# Lin7b – Protein lin-7 homolog B in Mus musculus [O88951]

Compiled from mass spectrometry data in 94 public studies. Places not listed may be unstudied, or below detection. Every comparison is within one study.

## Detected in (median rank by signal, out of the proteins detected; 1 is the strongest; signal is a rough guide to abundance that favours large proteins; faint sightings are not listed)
• hippocampal neurons  rank 1500 of 8000 (1 study)
• mini-oocytes  rank 1600 of 6000 (1 study)
• dentate gyrus granule cell layer  rank 1400 of 3700 (1 study)
• GT1-7 cells  rank 1600 of 4200 (1 study)
• frontal cortex  rank 1800 of 5400 (2 studies, 1600 to 2000)
• hippocampal CA pyramidal cell layer  rank 1600 of 3800 (1 study)
• striatum  rank 2000 of 5700 (7 studies, 1200 to 3000)
• nucleus accumbens  rank 2000 of 5400 (1 study)
• motor cortex  rank 1300 of 2100 (1 study)
• colon (Mus musculus with Citrobacter rodentium)  rank 2100 of 4700 (1 study)
• cerebral cortex  rank 2500 of 6500 (10 studies, middle half 2200 to 2700)
• brain  rank 2300 of 5400 (28 studies, middle half 1500 to 2700)
• lung adenocarcinoma cells  rank 2300 of 5500 (1 study)
• corpus callosum  rank 2200 of 5100 (2 studies)
• hippocampus  rank 2200 of 5000 (26 studies, middle half 1800 to 2700)
• dentate gyrus  rank 2300 of 4700 (1 study)
• olfactory bulb  rank 2400 of 5200 (2 studies, 2400 to 2500)
• hypothalamus  rank 3000 of 6200 (2 studies, 1600 to 4400)
• full-grown oocytes  rank 2500 of 4200 (1 study)
• midbrain  rank 2800 of 5100 (1 study)
• cerebellum  rank 3400 of 6300 (4 studies, 2900 to 4000)
• cortex  rank 3300 of 5400 (2 studies, 2700 to 3800)
• thalamus  rank 4300 of 8800 (1 study)
• primary neurons  rank 4500 of 9200 (1 study)
• cortical neurons  rank 4500 of 8600 (1 study)
• prefrontal cortex  rank 3800 of 5700 (2 studies, 3100 to 4500)
• liver  rank 5600 of 11000 (1 study)
• kidney  rank 6200 of 11000 (1 study)

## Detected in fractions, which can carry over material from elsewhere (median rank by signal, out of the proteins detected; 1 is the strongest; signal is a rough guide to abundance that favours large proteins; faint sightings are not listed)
• cerebral cortex, synaptosomes  rank 910 of 8100 (1 study)
• hippocampus, synaptosomes  rank 820 of 6600 (2 studies, 420 to 1200)
• striatum, synaptic membranes  rank 520 of 2400 (1 study)
• striatum, synaptosomes  rank 1000 of 7800 (1 study)
• hippocampus, cytosol  rank 1600 of 7800 (1 study)
• cerebral cortex, cytosol  rank 1800 of 8200 (1 study)
• cerebral cortex, synaptoneurosomes  rank 2000 of 8600 (1 study)

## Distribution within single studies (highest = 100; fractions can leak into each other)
• brain 100, liver 58, kidney 44
• sciatic nerve 100, dorsal spinal cord 72, dorsal root ganglion 15
• striatum 100, tectum 87, septum 61, frontal cortex 58, down to cerebellum 34

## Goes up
• brain of C57BL/6J mice; 4 weeks vs 1 week of age: 2.2× (n=9)
• oocyte-like cells (mini-oocytes) induced in culture from mouse embryonic stem cells vs fully grown oocytes collected from ovaries of mice; 4F mini-oocytes (day 21) vs in vivo fully grown oocytes: 3.4× (n=3)
• oocyte-like cells (mini-oocytes) induced in culture from mouse embryonic stem cells vs fully grown oocytes collected from ovaries of mice; 8F mini-oocytes (day 21) vs in vivo fully grown oocytes: 2.3× (n=3)

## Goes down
• cortex and hippocampus of mouse brain; Lamp2a knockout vs wild type: 1.8× (n=3)
• oocytes isolated from mouse ovaries; postnatal day 15 vs day 10: quantified only in P10 (n=6)

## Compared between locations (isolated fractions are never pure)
• Mus musculus; cerebellum vs frontal cortex: 1.8× lower (n=8)
• Mus musculus; dorsal spinal cord vs dorsal root ganglia: 4.9× higher (n=6)
• Mus musculus; kidney vs brain: 2.3× lower (n=2)
• Mus musculus; liver vs brain: 1.7× lower (n=2)